== Tmem82, Transmembrane protein 82, Mus musculus ==

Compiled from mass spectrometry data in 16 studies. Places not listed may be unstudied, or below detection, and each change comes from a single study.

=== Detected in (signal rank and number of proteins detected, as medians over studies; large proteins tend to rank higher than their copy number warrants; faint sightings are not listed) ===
- liver: rank 3100 of 6200 (7 studies, 2200 to 5300)
- kidney: rank 3900 of 6600 (2 studies, 3600 to 4100)
- hepatocytes: rank 4200 of 7700 (2 studies, 3400 to 5100)
- small intestine: rank 4700 of 6900 (1 study)

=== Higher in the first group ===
- membrane fraction of bone marrow cells from INR leukemic mice co-cultured with bone marrow endothelial cells; Compound 27 Elovl1 inhibitor (7 days) vs vehicle: 2x (n=3)
- liver of mice; liver-specific Lonp1 knockout vs wild type: 2.2x (n=3)
- cytoplasmic fraction of livers from 3-month-old C57BL/6 mice; hepatocyte-specific Atg7 knockout vs control: 3.8x
- cytoplasmic fraction of livers from 3-month-old C57BL/6 mice; hepatocyte Atg7 knockout with p62 S351A vs control: 2.6x
- cytoplasmic fraction of livers from 3-month-old C57BL/6 mice; hepatocyte Atg7 knockout with p62 T352A vs control: 3.2x

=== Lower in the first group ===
- EpCAM+ colonic epithelial cells sorted from distal colon of C57BL/6 mice; wild-type C. rodentium-attached cells (6 dpi) vs uninfected: 2.5x (n=3)
- EpCAM+ colonic epithelial cells sorted from distal colon of C57BL/6 mice; CRM12 C. rodentium-attached cells (6 dpi) vs uninfected: 1.7x (n=3)

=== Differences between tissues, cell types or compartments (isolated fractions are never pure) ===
- Mus musculus; villi vs crypts, both pair-fed: 4.1x higher (n=7)